== Anionic metabolite changes in mouse 3T3-L1 cells two days into MDI-induced adipogenesis ==

Mouse 3T3-L1 preadipocytes were exposed for two days to MDI (IBMX, dexamethasone and insulin), which starts their conversion into fat cells. They were compared with uninduced cells. Charged metabolites were measured by capillary electrophoresis–mass spectrometry in negative mode.

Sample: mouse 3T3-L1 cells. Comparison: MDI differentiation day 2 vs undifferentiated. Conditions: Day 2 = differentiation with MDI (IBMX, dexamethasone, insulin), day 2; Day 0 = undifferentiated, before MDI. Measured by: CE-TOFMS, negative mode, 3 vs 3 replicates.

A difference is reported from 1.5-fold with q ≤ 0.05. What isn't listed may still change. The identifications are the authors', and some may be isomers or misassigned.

Of 53 compounds tested, 17 were higher and 18 lower in “Day 2” than in “Day 0”.

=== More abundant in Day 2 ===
Pantothenic acid | 8.9-fold, 3/3 agree
Fumaric acid | 4.7-fold, 3/3 agree
Citric acid | 4.3-fold, 3/3 agree
Malic acid | 3.8-fold, 3/3 agree
UMP | 3.3-fold, 3/3 agree
AMP | 3.3-fold, 3/3 agree
UDP | 2.9-fold, 3/3 agree
Pyruvic acid | 2.8-fold, 3/3 agree
CDP | 2.7-fold, 3/3 agree
6-Phosphogluconic acid | 2.6-fold, 3/3 agree
2-Oxoisovaleric acid | 2.3-fold, 3/3 agree
Gluconic acid | 2.2-fold, 3/3 agree
cis-Aconitic acid | 2.1-fold, 3/3 agree
Lactic acid | 2.1-fold, 3/3 agree
5-Oxoproline | 2.1-fold, 3/3 agree
GDP | 2-fold, 3/3 agree
UDP-glucuronic acid | 1.6-fold, 3/3 agree

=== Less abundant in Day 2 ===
O-Phosphoserine | 3.9-fold, 3/3 agree
Glucose 6-phosphate | 3.3-fold, 3/3 agree
Azelaic acid | 2.8-fold, 3/3 agree
N-Acetylglucosamine 6-phosphate | 2.6-fold, 2/2 agree
N-Acetylneuraminic acid | 2.6-fold, 3/3 agree
Adipic acid | 2.6-fold, 2/2 agree
Fructose 1,6-bisphosphate | 2.5-fold, 3/3 agree
Glutaric acid | 2.5-fold, 3/3 agree
Glycerol 3-phosphate | 2.3-fold, 3/3 agree
Phosphoethanolamine | 2.2-fold, 3/3 agree
Levulinic acid | 2.2-fold, 3/3 agree
4-Acetylbutyric acid | 2-fold, 3/3 agree
Malonic acid | 2-fold, 3/3 agree
CMP-N-acetylneuraminic acid | 1.9-fold, 3/3 agree
Nonanoic acid | 1.8-fold, 3/3 agree
threo-3-Methylaspartic acid or Glutamic acid | 1.8-fold, 3/3 agree
ATP | 1.7-fold, 3/3 agree
UDP-glucose | 1.7-fold, 3/3 agree

The TCA cycle intermediates citrate, cis-aconitate, malate and fumarate rise, as do pyruvate and lactate, while glucose 6-phosphate and fructose 1,6-bisphosphate fall. Pantothenate, the precursor of coenzyme A, shows the largest increase. The comparison also spans the switch from growth medium to the hormone cocktail, so not every change is specific to differentiation.